# Danio rerio ranbp2 (E3 SUMO-protein ligase RanBP2) [A0A8M9QJW3]

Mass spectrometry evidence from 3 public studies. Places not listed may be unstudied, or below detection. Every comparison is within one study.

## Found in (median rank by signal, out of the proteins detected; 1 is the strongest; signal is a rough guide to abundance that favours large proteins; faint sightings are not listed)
* sperm	no. 160 of 4700 (1 study)
* larva	no. 1600 of 6000 (1 study)
* embryo	no. 870 of 1500 (1 study)